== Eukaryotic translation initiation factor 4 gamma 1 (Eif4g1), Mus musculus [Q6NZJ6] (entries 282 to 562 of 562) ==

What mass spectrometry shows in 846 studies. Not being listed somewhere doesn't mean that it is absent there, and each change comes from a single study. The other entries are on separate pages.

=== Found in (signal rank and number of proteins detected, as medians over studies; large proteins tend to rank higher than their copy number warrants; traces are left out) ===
- olfactory bulb  #1100 of 3600 (3 studies, 1000 to 1700)
- tendon  #1100 of 3600 (1 study)
- quadriceps muscle  #1000 of 3100 (3 studies, 460 to 1600)
- 4-cell embryo  #760 of 1700 (4 studies, 580 to 1000)
- bloodstream-form parasites (Trypanosoma brucei brucei with Mus musculus)  #1400 of 5300 (1 study)
- kidney cortex  #800 of 1800 (1 study)
- intestinal epithelial cells  #1600 of 7300 (1 study)
- suprachiasmatic nucleus  #740 of 1500 (1 study)
- spleen T cells  #1100 of 3300 (1 study)
- EpH4 cells  #830 of 1800 (1 study)
- intestinal crypt (Paneth cell-enriched)  #620 of 1000 (1 study)
- glomerulus  #1300 of 4200 (5 studies, 660 to 1600)
- peripheral nerve  #1100 of 2900 (1 study)
- dentate gyrus  #1200 of 3800 (2 studies, 1100 to 1400)
- intestinal crypts  #1200 of 3800 (2 studies, 1100 to 1300)
- retina  #1300 of 4500 (10 studies, middle half 970 to 1800)
- brain endothelial cells  #1300 of 4300 (5 studies, 830 to 2000)
- microglia  #1500 of 5600 (10 studies, middle half 1300 to 1800)
- kidney glomerulus  #1900 of 8800 (1 study)
- frontal cortex  #1500 of 5400 (2 studies, 1400 to 1600)
- hematopoietic stem cells  #800 of 1500 (3 studies, 800 to 850)
- lung neutrophils  #1300 of 4000 (2 studies, 1200 to 1400)
- mesangial cells  #1200 of 3500 (1 study)
- lymph node fibroblastic reticular cells  #1100 of 2800 (1 study)
- splenic CD4+ T cells  #860 of 1700 (1 study)
- neural retina  #1700 of 6200 (2 studies, 1300 to 2000)
- dentate gyrus granule cell layer  #1300 of 3700 (1 study)
- 2-cell embryo  #920 of 1800 (2 studies, 850 to 980)
- cortical GFP-negative cells  #1300 of 3900 (2 studies, 1000 to 1700)
- aorta  #1400 of 4000 (4 studies, 970 to 1600)
- aortic root  #1100 of 2400 (1 study)
- hippocampus  #1400 of 4200 (41 studies, middle half 950 to 1700)
- Hepa 1-6 cells  #1700 of 6100 (2 studies, 1000 to 2400)
- sperm  #1500 of 4600 (2 studies, 1300 to 1700)
- brainstem  #1600 of 5000 (2 studies, 830 to 2400)
- C2C12 myoblasts  #970 of 1700 (1 study)
- blood plasma  #980 of 1700 (2 studies, 600 to 1400)
- astrocytes  #2000 of 6800 (2 studies, 1300 to 2600)
- corpus callosum  #1700 of 5100 (2 studies, 1700 to 1800)
- saliva  #1300 of 2700 (1 study)
- cecal submucosal edema  #1100 of 2100 (1 study)
- kidney (Mus musculus with Mouse kidney parvovirus)  #1100 of 2100 (1 study)
- prostate  #1400 of 3100 (2 studies, 1300 to 1500)
- cerebellum  #1700 of 4500 (10 studies, middle half 1100 to 1800)
- subcutaneous white adipose tissue  #2000 of 6100 (3 studies, 1400 to 2300)
- circle of Willis  #1600 of 4000 (1 study)
- cerebrospinal fluid  #1400 of 2800 (1 study)
- Hoxb8-derived neutrophils  #1700 of 3900 (1 study)
- spinal cord  #1600 of 3300 (5 studies, 880 to 2000)
- heart infarct border zone  #1600 of 2900 (1 study)
- renal proximal tubule cells  #1400 of 2000 (1 study)
- splenic red pulp macrophages  #2500 of 6400 (1 study)
- liver-recruited macrophages  #3000 of 4600 (1 study)
- mammary xenograft tumor (Homo sapiens with Mus musculus)  #5800 of 8300 (1 study)

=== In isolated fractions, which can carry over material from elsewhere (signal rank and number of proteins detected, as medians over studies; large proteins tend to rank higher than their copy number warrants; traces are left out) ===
- J774 macrophages, light membranes  #88 of 3100 (1 study)
- embryonic fibroblasts, chromatin gradient fraction 4  #100 of 1900 (1 study)
- gastrocnemius muscle, soluble fraction  #160 of 4300 (1 study)
- liver, extracellular matrix  #140 of 2800 (1 study)
- liver, post-nuclear supernatant  #180 of 3800 (1 study)
- C2C12 cells, cytoplasm  #250 of 6900 (1 study)
- cerebral cortex, cytosol  #280 of 8200 (1 study)
- iKras PDAC cells, OOPS organic phase  #160 of 2600 (1 study)
- embryonic fibroblasts, membranes  #200 of 3700 (1 study)
- primary myoblasts, cytoplasm  #210 of 3800 (1 study)
- hippocampus, cytosol  #300 of 7800 (1 study)
- RAW264.7 cells, phagosomes  #190 of 2800 (1 study)
- embryonic stem cells, cytosol  #260 of 3300 (1 study)
- pancreas, soluble fraction  #300 of 4000 (1 study)
- embryonic fibroblasts, chromatin gradient fraction 5  #120 of 570 (1 study)
- mesothelial cells, cytosol  #340 of 4200 (1 study)
- MH-S cells, extracellular vesicles  #340 of 4300 (1 study)
- bone marrow-derived dendritic cells, phagosomes  #260 of 2300 (1 study)
- intestinal organoids, mitochondria  #280 of 2700 (1 study)
- heart left ventricle, soluble fraction  #340 of 3800 (1 study)
- iKras PDAC cells, RNA-bound proteins (OOPS interface)  #270 of 2200 (1 study)
- testis, 80S ribosomes  #220 of 1400 (1 study)
- small intestinal epithelial cells, cytosol  #440 of 4900 (1 study)
- blood plasma, extracellular vesicles  #250 of 1500 (1 study)
- bone marrow, cytoplasm  #550 of 7300 (1 study)
- embryonic stem cells, nuclear extract  #350 of 2700 (1 study)
- embryonic stem cells, ribosome pellet  #180 of 730 (1 study)
- embryonic stem cells, ribosome-associated proteins  #180 of 730 (1 study)
- SCLC cells, extracellular vesicles  #340 of 2300 (1 study)
- MC3T3-E1 osteoblasts, extracellular vesicles  #180 of 650 (1 study)
- GT1-7 cells, mitochondria  #420 of 3400 (1 study)
- cerebral cortex, synaptoneurosomes  #680 of 8600 (1 study)
- liver, cytoplasm  #600 of 6600 (1 study)
- brown adipose tissue, mitochondria  #500 of 4300 (1 study)
- pancreatic cancer cells, culture medium  #410 of 2800 (1 study)
- bone marrow-derived macrophages, phagosomes  #360 of 2100 (1 study)
- stem cells, chromatin  #510 of 4300 (1 study)
- dermal microvascular endothelial cells, extracellular vesicles  #460 of 3300 (1 study)
- epiblast stem cells, chromatin  #510 of 4000 (1 study)
- GT1-7 cells, light organelle pellet  #480 of 3500 (1 study)
- embryonic fibroblasts, cytoplasm  #360 of 2000 (1 study)
- frontal cortex, synaptosomes  #450 of 3000 (1 study)
- spleen, integral membranes  #390 of 2200 (1 study)
- astrocytes, culture medium  #480 of 3400 (1 study)
- heart, decellularized extracellular matrix  #440 of 2600 (1 study)
- gonadal white adipocytes, culture medium  #740 of 6900 (1 study)
- heart, membranes  #620 of 4900 (1 study)
- hepatic stellate cells, cytosol  #510 of 3100 (1 study)
- embryonic stem cells, acid-extracted histones  #320 of 1200 (1 study)
- embryonic stem cells, mitotic chromosomes  #530 of 3100 (1 study)
- liver, nuclear extract  #780 of 6500 (1 study)
- mesothelial cells, membranes  #770 of 6000 (1 study)
- embryonic stem cells, nucleus  #670 of 4200 (3 studies, 220 to 700)
- skeletal muscle, cytosol  #400 of 1500 (1 study)
- pluripotent stem cells, chromatin  #780 of 5600 (1 study)
- MC3T3-E1 cells, matrix vesicles  #430 of 1600 (1 study)
- primary hepatocytes, insoluble fraction  #500 of 2200 (1 study)
- neocortex, 80S ribosomes  #520 of 2200 (1 study)
- cancer-associated fibroblasts, culture medium  #650 of 3400 (1 study)
- C2C12 cells, nucleus  #860 of 5800 (1 study)
- hippocampus, synaptosomes  #910 of 6400 (2 studies, 810 to 1000)
- brain, nucleus  #630 of 3100 (1 study)
- cerebral cortex, synaptosomes  #920 of 6400 (2 studies, 780 to 1100)
- cortical neurons, membranes  #530 of 1900 (1 study)
- small intestinal epithelial cells, membranes  #980 of 6400 (1 study)
- cortical cultures, culture medium (Mus musculus with Human alphaherpesvirus 1)  #660 of 2600 (1 study)
- 9091 pancreatic cancer cells, culture medium  #680 of 2700 (1 study)
- T-cell blasts, T-cell immunological synaptosomes  #760 of 3300 (1 study)
- cortical cultures, culture medium  #660 of 2500 (1 study)
- T-cell blasts, exosomes  #810 of 3500 (1 study)
- brown adipocytes, mitochondria  #830 of 3200 (1 study)
- skeletal muscle, soluble fraction  #820 of 3100 (1 study)
- brain, membranes  #940 of 3900 (3 studies, 790 to 1000)
- early differentiated embryonic stem cells, chromatin  #970 of 4200 (1 study)
- liver, mitochondria  #800 of 2700 (1 study)
- E0771 LM2 cells, plasma membrane  #890 of 3300 (1 study)
- primary hepatocytes, culture medium  #840 of 2900 (1 study)
- lung, nuclear extract  #1400 of 7400 (1 study)
- brain microvessels, microvascular fragments  #1600 of 9100 (1 study)
- hepatic stellate cells, membranes  #1100 of 3900 (1 study)
- retina, membranes  #1200 of 4200 (1 study)
- embryonic stem cells, chromatin  #1200 of 4200 (3 studies, 690 to 2300)
- bone marrow, membranes  #1700 of 8500 (1 study)
- brain endothelial cells, extracellular vesicles  #1400 of 4900 (1 study)
- striatum, synaptosomes  #1800 of 7800 (1 study)
- kidney, nuclear extract  #1700 of 7200 (1 study)

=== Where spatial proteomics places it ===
- cytosol  RAW264.7 cells
- 40s ribosomal subunit  E14TG2a cells
- 40S ribosome  E14TG2a cells

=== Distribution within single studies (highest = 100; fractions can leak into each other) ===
- blastocyst 100, morula 51, germinal vesicle oocytes 26, metaphase II oocytes 25, down to 2-cell embryo 7
- liver 100, kidney 42, brain 34
- thymus 100, spleen 57, lung 10, kidney 4
- blastocyst 100, morula 65, MII oocytes 59, late 1-cell embryo 56, down to late 2-cell embryo 37
- BV-2 cells 100, cultured microglia 72, microglia 31
- liver 100, kidney 59, brain 45
- bone marrow 100, spleen 92, liver 80, small intestine 78, down to heart 31
- paw skin 100, dorsal root ganglion 53, sciatic nerve 27, dorsal spinal cord 19
- fractions of neural stem cells: cytosol 100, whole 84, nucleus 43
- fractions of 4T1 cells: blebbisomes 100, large extracellular vesicles 85, 2800 g pellet 54, small extracellular vesicles 53, down to motile vesicles 29

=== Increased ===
- LPS + IL-4 stimulation vs naive [primary B cells from mouse lymph nodes, activated in culture]: 3x (n=3)
- activated vs naive [primary B cells from mouse lymph nodes]: 3.7x (n=3)
- LPS and IL-4 (24 h) vs naive [CD19+ B cells sorted from lymph nodes of adult C57BL/6 mice]: 2.8x (n=3)
- anti-CD40 (40 h) vs naive [B cells purified from lymph nodes of adult C57BL/6 mice]: 1.9x (n=3)
- anti-CD40 + IL-4 (40 h) vs naive [B cells purified from lymph nodes of adult C57BL/6 mice]: 2.5x (n=3)
- anti-IgM (40 h) vs naive [B cells purified from lymph nodes of adult C57BL/6 mice]: 3.1x (n=3)
- anti-IgM + anti-CD40 (40 h) vs naive [B cells purified from lymph nodes of adult C57BL/6 mice]: 3.5x (n=3); this study has 2 more such comparisons
- blastocyst vs full-grown oocyte [blastocysts from C57BL/6J female x PWK/PhJ male mice, cultured in vitro from 8-cell embryos vs full-grown oocytes of C57BL/6J female mice]: 1.8x (n=2)
- CD3/CD28 activation for 48 h vs non-stimulated, empty vector [primary CD4+ T cells from mice transduced with an empty vector]: 1.5x (n=4)
- CD3/CD28 stimulation for 48 h vs not stimulated, Foxk1 knockout [CD8+ T cells from wild-type mice]: 2.5x (n=4)
- Citrobacter rodentium infection (14 days) vs uninfected, in Dhps floxed mice [isolated colonic epithelial cells of mice]: 1.6x (n=4)
- Citrobacter rodentium infection (14 days) vs uninfected, in epithelial Dhps-deleted mice [isolated colonic epithelial cells of mice]: 2x (n=3)
- wild-type C. rodentium-attached cells (6 dpi) vs uninfected [EpCAM+ colonic epithelial cells sorted from distal colon of C57BL/6 mice]: 1.4x (n=3)
- CRM12 C. rodentium-attached cells (6 dpi) vs uninfected [EpCAM+ colonic epithelial cells sorted from distal colon of C57BL/6 mice]: 1.3x (n=3)
- morula vs 8-cell embryo [mouse oocytes and pre-implantation embryos, zona pellucida removed]: 2.7x (n=2)
- 24 h activation with anti-CD3/CD28 vs resting, young mice [naive CD4+ T cells purified from spleens of mice]: 2.6x (n=3)
- cycloheximide vs control [mouse NIH/3T3 fibroblasts]: 1.5x (n=4)
- Ube2h conditional knockout (Vav1-Cre) vs wild type [sorted blood reticulocytes of mice]: 1.4x (n=3)
- Maea conditional knockout (Vav1-Cre) vs wild type [sorted blood reticulocytes of mice]: 1.5x (n=2)
- round spermatids vs late diplotene spermatocytes [sorted male germ cells from mouse testis]: 1.6x (n=3)
- activated (CD11a-positive) vs control (CD11a-negative) CD4+ T cells, in wild-type mice [flow-sorted splenic CD4+ T cells from Plasmodium chabaudi-infected mice at day 6 of infection]: 1.6x (n=3)
- activated (CD11a-positive) vs control (CD11a-negative) CD4+ T cells, in P2rx7 knockout mice [flow-sorted splenic CD4+ T cells from Plasmodium chabaudi-infected mice at day 6 of infection]: 1.9x (n=3)

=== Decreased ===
- trametinib plus nintedanib (7 days) vs untreated [secreted proteins in concentrated culture supernatant of mouse 9091 pancreatic cancer cells]: 1.6x (n=3)
- quizartinib (24 h) vs untreated [mouse Ba/F3 cells expressing FLT3-ITD with the insertion in the juxtamembrane domain]: 2x (n=4)
- quizartinib (24 h) vs untreated [mouse Ba/F3 cells expressing FLT3-ITD with the insertion in the tyrosine kinase domain]: 1.8x (n=4)
- midostaurin (100 nM, 24 h) vs untreated [subcellular fractions of mouse Ba/F3 cells expressing FLT3-ITD in the juxtamembrane domain]: 2.9x (n=3)
- 4 weeks vs 1 week of age [brain of C57BL/6J mice]: 1.7x (n=9)
- 12 weeks high-fat diet vs chow diet, in wild type [brown adipose tissue of mice]: 1.4x (n=4)
- CYLD-deficient vs wild-type, day 3 of reprogramming [mouse embryonic fibroblasts and early iPSC colonies during reprogramming with Yamanaka factors]: 1.5x (n=3)
- CYLD-deficient vs wild-type, day 4 of reprogramming [mouse embryonic fibroblasts and early iPSC colonies during reprogramming with Yamanaka factors]: 1.8x (n=3)
- day 4 neutrophils vs day 0 progenitors, control cells [neutrophils differentiated from mouse Hoxb8 cells for 4 days vs mouse Hoxb8 cell-derived progenitors, before differentiation]: 1.9x (n=3)
- lorlatinib vs DMSO [mouse lung tumor-derived cells expressing Eml4-Alk variant 3]: 1.7x (n=4)
- day 21 vs day 7 of osteogenic differentiation [matrix vesicles isolated from extracellular matrix of MC3T3-E1 mouse osteoblast cultures]: 2.6x (n=3)
- 4F mini-oocytes (day 21) vs in vivo fully grown oocytes [oocyte-like cells (mini-oocytes) induced in culture from mouse embryonic stem cells vs fully grown oocytes collected from ovaries of mice]: 1.8x (n=3)
- 8F mini-oocytes (day 21) vs in vivo fully grown oocytes [oocyte-like cells (mini-oocytes) induced in culture from mouse embryonic stem cells vs fully grown oocytes collected from ovaries of mice]: 2x (n=3)
- old vs young [back skin of mice]: 1.6x (n=4)
- zygotene vs leptotene spermatocytes [sorted male germ cells from mouse testis]: 1.6x (n=3)
- Mov10l1 conditional knockout vs littermate control [testes of adult mice]: 2x (n=5)

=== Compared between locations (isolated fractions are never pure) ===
- MoVes vs small EVs [extracellular vesicles from mouse 4T1 breast cancer cells]: 1.5x lower (n=3)
- MoVes vs large EVs [extracellular vesicles from mouse 4T1 breast cancer cells]: 3.1x lower (n=3)
- dorsal spinal cord vs dorsal root ganglia [Mus musculus]: 2.7x lower (n=6)
- heart vs skeletal muscle [Mus musculus]: 1.6x lower (n=4)
- kidney vs liver, ZT4 [Mus musculus nuclear extract]: 2.8x lower (n=3)
- kidney vs liver, ZT7 [Mus musculus nuclear extract]: 2.1x lower (n=3)
- kidney vs liver, ZT10 [Mus musculus nuclear extract]: 2.5x lower (n=3)
- liver vs brain [Mus musculus]: 3x higher (n=2)
- liver vs brain [Mus musculus]: 2.2x higher (n=2)
- lung vs kidney [Mus musculus]: 2x higher (n=3)
- lung vs liver, ZT7 [Mus musculus nuclear extract]: 2.9x lower (n=3)
- lung vs liver, ZT10 [Mus musculus nuclear extract]: 2.3x lower (n=3)
- nucleus vs whole cell input [mouse neural stem cells]: 1.9x lower (n=4)
- nucleus vs cytosol [mouse neural stem cells]: 2.4x lower (n=4)
- preCFU-E vs preMegE, both wild type [Mus musculus]: 1.5x higher (n=3)
- outer nuclear layer vs photoreceptor segments, in control mice [Mus musculus]: 2.2x lower (n=6)
- TIS vs parental cell lysate [Mus musculus T-cell blasts]: 2.8x lower (n=3)
- exosomes vs parental cell lysate [Mus musculus T-cell blasts]: 3.9x lower (n=3)
- exosomes vs parental cell lysate [Mus musculus T-cell blasts]: 2.1x lower (n=3)
- thymus vs spleen [Mus musculus]: 1.5x higher (n=3)

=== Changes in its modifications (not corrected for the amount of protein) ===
- S1032 phosphorylation (Q6NZJ6): HBSS starvation (1 h) vs fed DMEM, in ULK1-re-expressing cells [ULK1/ULK2 double knockout mouse embryonic fibroblasts]: 2.2x higher (n=5)
- S1081 phosphorylation (Q6NZJ6): insulin stimulation vs no insulin, both untreated [3T3-L1 adipocytes differentiated in culture from fibroblasts]: 3.1x lower (n=4)
- S1081 phosphorylation (Q6NZJ6): insulin (100 nM, 10 min) vs no insulin, in control cells [mouse 3T3-L1 adipocytes differentiated in culture]: 4.4x lower (n=6)
- S1081 phosphorylation (Q6NZJ6): insulin (100 nM, 10 min) vs no insulin, in dexamethasone-treated cells [mouse 3T3-L1 adipocytes differentiated in culture]: 1.9x lower (n=4)
- S1081 phosphorylation (Q6NZJ6): insulin (100 nM, 10 min) vs no insulin, in TNF-treated cells [mouse 3T3-L1 adipocytes differentiated in culture]: 2.5x lower (n=4)
- S1081 phosphorylation (Q6NZJ6): insulin (100 nM, 10 min) vs no insulin, in MPQ-treated cells [mouse 3T3-L1 adipocytes differentiated in culture]: 5.4x lower (n=4); this study has 4 more such comparisons
- S1081 phosphorylation (Q6NZJ6): pilocarpine-induced status epilepticus vs mock treatment, both 4 h after, diazepam given to both [hippocampus of adult male C57BL/6N mice]: 2.2x lower (n=4)
- S1081 phosphorylation (Q6NZJ6): Fgfr2 lacking exon 18 overexpression vs GFP [mouse NMuMG mammary epithelial cells stably expressing the indicated construct]: 1.8x higher (n=4)
- S1081 phosphorylation (Q6NZJ6): Fgfr2 lacking exon 18 vs full-length Fgfr2 [mouse NMuMG mammary epithelial cells stably expressing the indicated construct]: 1.5x higher (n=4)
- S1096 phosphorylation (Q6NZJ6): HBSS starvation (1 h) vs fed DMEM, in ULK1-re-expressing cells [ULK1/ULK2 double knockout mouse embryonic fibroblasts]: 2.5x higher (n=5)
- S1096 phosphorylation (Q6NZJ6): pilocarpine-induced status epilepticus vs mock treatment, both 4 h after, diazepam given to both [hippocampus of adult male C57BL/6N mice]: 1.6x lower (n=4)
- S1096 phosphorylation (Q6NZJ6): 32 °C vs 37 °C, both in 350 mOsm/l medium [quiescent primary lung fibroblasts from mice, grown to confluence in culture]: 1.5x higher (n=2)
- S1146 phosphorylation (Q6NZJ6): 4OHT induction of cRAF-ErT2 (2 h) vs non-induced, both with DMSO [Erk1-knockout, Erk2-null mouse embryonic stem cells expressing analogue-sensitive Erk2 Q103A and inducible cRAF-ErT2]: 1.6x lower (n=3)
- S1146 phosphorylation (Q6NZJ6): pilocarpine-induced status epilepticus vs mock treatment, both 4 h after, diazepam given to both [hippocampus of adult male C57BL/6N mice]: 1.7x lower (n=4)
- S1147 phosphorylation (Q6NZJ6): 4OHT induction of cRAF-ErT2 (2 h) vs non-induced, both with DMSO [Erk1-knockout, Erk2-null mouse embryonic stem cells expressing analogue-sensitive Erk2 Q103A and inducible cRAF-ErT2]: 1.4x lower (n=3)
- S1149 phosphorylation (Q6NZJ6): 4OHT induction of cRAF-ErT2 (2 h) vs non-induced, both with DMSO [Erk1-knockout, Erk2-null mouse embryonic stem cells expressing analogue-sensitive Erk2 Q103A and inducible cRAF-ErT2]: 1.5x lower (n=3)
- S1149 phosphorylation (Q6NZJ6): pilocarpine-induced status epilepticus vs mock treatment, both 4 h after, diazepam given to both [hippocampus of adult male C57BL/6N mice]: 1.6x lower (n=4)
- S1182 phosphorylation (UID23394): 0.1 Gy X-rays vs unirradiated, 24 h after irradiation [mouse IB10 embryonic stem cells]: 1.5x higher (n=6)
- S1187 phosphorylation (Q6NZJ6): 9 µM SP600125 (24 h) vs vehicle [immortalised PER2::LUC mouse embryonic fibroblasts]: 3.4x lower (n=4)
- S1187 phosphorylation (Q6NZJ6): 32 °C vs 37 °C, both in 350 mOsm/l medium [quiescent primary lung fibroblasts from mice, grown to confluence in culture]: 1.7x lower (n=2)
- S1187+S1189 phosphorylation (Q6NZJ6): TrkC D240A;D242A knock-in vs wild type [cortex of 4-6 week-old mice]: 1.4x higher (n=4)
- S1189 phosphorylation (Q6NZJ6): ErbB2 knock-in with ERRα knockout vs wild type [hearts of 15-week-old male FVB mice]: 2.5x higher (n=5)
- S1196 phosphorylation (Q6NZJ6): BCNU and auranofin (2 h) vs untreated, both stimulated with insulin [3T3-L1 adipocytes differentiated in culture from fibroblasts]: 1.7x lower (n=4)
- S1196 phosphorylation (Q6NZJ6): insulin stimulation vs no insulin, both untreated [3T3-L1 adipocytes differentiated in culture from fibroblasts]: 2.8x higher (n=4)
- S1196 phosphorylation (Q6NZJ6): insulin (100 nM, 10 min) vs no insulin, in control cells [mouse 3T3-L1 adipocytes differentiated in culture]: 2.8x higher (n=6)
- S1196 phosphorylation (Q6NZJ6): insulin (100 nM, 10 min) vs no insulin, in dexamethasone-treated cells [mouse 3T3-L1 adipocytes differentiated in culture]: 2.4x higher (n=4)
- S1196 phosphorylation (Q6NZJ6): insulin (100 nM, 10 min) vs no insulin, in MPQ-treated cells [mouse 3T3-L1 adipocytes differentiated in culture]: 2.5x higher (n=4)
- S1196 phosphorylation (Q6NZJ6): antimycin A vs untreated, both insulin-stimulated [mouse 3T3-L1 adipocytes differentiated in culture]: 1.6x lower (n=4)
- S1196 phosphorylation (Q6NZJ6): HBSS starvation (1 h) vs fed DMEM, in ULK1-re-expressing cells [ULK1/ULK2 double knockout mouse embryonic fibroblasts]: 2.1x lower (n=5)
- S1196 phosphorylation (Q6NZJ6): high KCl (56 mM, 5 min) vs low KCl (5.6 mM, 5 min) [cultured hippocampal neurons from mouse embryos (DIV21)]: 2.6x lower (n=4)
- S1204 phosphorylation (UID23385): 1 Gy X-rays vs unirradiated, 4 h after irradiation [mouse IB10 embryonic stem cells]: 1.5x higher (n=6)
- S1211 phosphorylation (Q6NZJ6): insulin stimulation vs no insulin, both untreated [3T3-L1 adipocytes differentiated in culture from fibroblasts]: 2.1x lower (n=4)
- S1211 phosphorylation (Q6NZJ6): insulin (100 nM, 10 min) vs no insulin, in control cells [mouse 3T3-L1 adipocytes differentiated in culture]: 2.1x lower (n=6)
- S1211 phosphorylation (Q6NZJ6): insulin (100 nM, 10 min) vs no insulin, in MPQ-treated cells [mouse 3T3-L1 adipocytes differentiated in culture]: 2x lower (n=4)
- S1211 phosphorylation (Q6NZJ6): dexamethasone vs untreated, both unstimulated [mouse 3T3-L1 adipocytes differentiated in culture]: 1.8x lower (n=4)
- S1211 phosphorylation (Q6NZJ6): JAK2 V617F vs wild-type JAK2, both untreated [mouse Ba/F3 pro-B cells expressing JAK2]: 1.8x lower (n=4)
- S1211 phosphorylation (Q6NZJ6): ruxolitinib and EPO vs EPO alone, wild-type JAK2 [mouse Ba/F3 pro-B cells expressing JAK2]: 1.9x lower (n=4)
- S1211 phosphorylation (Q6NZJ6): HBSS starvation (1 h) vs fed DMEM, in ULK1-re-expressing cells [ULK1/ULK2 double knockout mouse embryonic fibroblasts]: 3x higher (n=5)
- S1211 phosphorylation (Q6NZJ6): day 3 vs day 1 after plating, Erk1 R84S [mouse NIH3T3 cell clones stably expressing human Erk1]: 2.7x higher (n=3)
- S1231 phosphorylation (Q6NZJ6): insulin (100 nM, 10 min) vs no insulin, in dexamethasone-treated cells [mouse 3T3-L1 adipocytes differentiated in culture]: 1.7x higher (n=4)
- S1231 phosphorylation (Q6NZJ6): dexamethasone vs untreated, both unstimulated [mouse 3T3-L1 adipocytes differentiated in culture]: 1.6x lower (n=4)
- S1231 phosphorylation (Q6NZJ6): EPO vs untreated, wild-type JAK2 [mouse Ba/F3 pro-B cells expressing JAK2]: 1.8x higher (n=4)
- S1231 phosphorylation (Q6NZJ6): pilocarpine-induced status epilepticus vs mock treatment, both 4 h after, diazepam given to both [hippocampus of adult male C57BL/6N mice]: 1.5x higher (n=4)
- S1231 phosphorylation (Q6NZJ6): pilocarpine-induced status epilepticus vs mock treatment, both 24 h after, diazepam given to both [hippocampus of adult male C57BL/6N mice]: 1.4x higher (n=4)
- S1231 phosphorylation (Q6NZJ6): Fgfr2 lacking exon 18 vs full-length Fgfr2 [mouse NMuMG mammary epithelial cells stably expressing the indicated construct]: 1.6x higher (n=4)
- S1597 phosphorylation (Q6NZJ6): ErbB2 knock-in vs wild type [hearts of 15-week-old male FVB mice]: 66x lower (n=5)
- S1597 phosphorylation (Q6NZJ6): ErbB2 knock-in with ERRα knockout vs wild type [hearts of 15-week-old male FVB mice]: 17x lower (n=5)
- S230 phosphorylation (Q6NZJ6): quizartinib (24 h) vs untreated [mouse Ba/F3 cells expressing FLT3-ITD with the insertion in the juxtamembrane domain]: 2.2x lower (n=4)
- S230 phosphorylation (Q6NZJ6): HBSS starvation (1 h) vs fed DMEM, in ULK1-re-expressing cells [ULK1/ULK2 double knockout mouse embryonic fibroblasts]: 1.9x lower (n=5)
- S230 phosphorylation (Q6NZJ6): etoposide (0.5 µM, 4 h) vs untreated [mouse embryonic stem cells grown in SILAC medium]: 3.3x lower (n=2)
- S352 phosphorylation (Q6NZJ6): insulin (100 nM, 10 min) vs no insulin, in control cells [mouse 3T3-L1 adipocytes differentiated in culture]: 1.9x higher (n=6)
- S352 phosphorylation (Q6NZJ6): insulin (100 nM, 10 min) vs no insulin, in dexamethasone-treated cells [mouse 3T3-L1 adipocytes differentiated in culture]: 1.9x higher (n=4)
- S352 phosphorylation (Q6NZJ6): insulin (100 nM, 10 min) vs no insulin, in TNF-treated cells [mouse 3T3-L1 adipocytes differentiated in culture]: 2x higher (n=4)
- S352 phosphorylation (Q6NZJ6): insulin (100 nM, 10 min) vs no insulin, in MPQ-treated cells [mouse 3T3-L1 adipocytes differentiated in culture]: 1.9x higher (n=4); this study has 2 more such comparisons
- S708 phosphorylation (Q6NZJ6): JAK2 V617F vs wild-type JAK2, both untreated [mouse Ba/F3 pro-B cells expressing JAK2]: 130x higher (n=4)
- S708 phosphorylation (Q6NZJ6): EPO vs untreated, wild-type JAK2 [mouse Ba/F3 pro-B cells expressing JAK2]: 310x higher (n=4)
- S708 phosphorylation (Q6NZJ6): TrkC D240A;D242A knock-in vs wild type [cortex of 4-6 week-old mice]: 1.3x higher (n=4)
- S708 phosphorylation (Q6NZJ6): high KCl (56 mM, 5 min) vs low KCl (5.6 mM, 5 min) [cultured hippocampal neurons from mouse embryos (DIV21)]: 2.4x lower (n=4)
- S722 phosphorylation (Q6NZJ6): wild-type ULK1 vs kinase-dead ULK1 [mouse embryonic fibroblast lysate immobilized on beads, on-bead in vitro kinase assay]: 10x higher (n=3)
- T1213 phosphorylation (Q6NZJ6): pilocarpine-induced status epilepticus vs mock treatment, both 4 h after, diazepam given to both [hippocampus of adult male C57BL/6N mice]: 1.3x lower (n=4)
- T212 phosphorylation (Q6NZJ6): BCNU and auranofin (2 h) vs untreated, both stimulated with insulin [3T3-L1 adipocytes differentiated in culture from fibroblasts]: 3.6x lower (n=4)
- T212 phosphorylation (Q6NZJ6): HBSS starvation (1 h) vs fed DMEM, in ULK1-re-expressing cells [ULK1/ULK2 double knockout mouse embryonic fibroblasts]: 2.3x lower (n=5)
- T212 phosphorylation (Q6NZJ6): 72 h of epiblast-like cell induction vs untreated [mouse embryonic stem cells (E14TG2a) differentiated towards epiblast-like cells]: 4.4x lower (n=4)
- T212 phosphorylation (Q6NZJ6): high KCl (56 mM, 5 min) vs low KCl (5.6 mM, 5 min) [cultured hippocampal neurons from mouse embryos (DIV21)]: 2.3x lower (n=4)
- T214 phosphorylation (Q6NZJ6): EPO vs untreated, wild-type JAK2 [mouse Ba/F3 pro-B cells expressing JAK2]: 2.2x lower (n=4)
- T214 phosphorylation (Q6NZJ6): ruxolitinib and EPO vs EPO alone, wild-type JAK2 [mouse Ba/F3 pro-B cells expressing JAK2]: 4.1x higher (n=4)
- T214 phosphorylation (Q6NZJ6): ERRα knockout vs wild type [hearts of 15-week-old male FVB mice]: 6x higher (n=5)
- T214 phosphorylation (Q6NZJ6): ErbB2 knock-in with ERRα knockout vs wild type [hearts of 15-week-old male FVB mice]: 7.6x higher (n=5)
- T214 phosphorylation (Q6NZJ6): long-acting glucagon analogue vs vehicle, chow diet [liver of mice]: 4.1x lower (n=4)
- T214 phosphorylation (Q6NZJ6): 32 °C vs 37 °C, both in 350 mOsm/l medium [quiescent primary lung fibroblasts from mice, grown to confluence in culture]: 1.3x higher (n=2)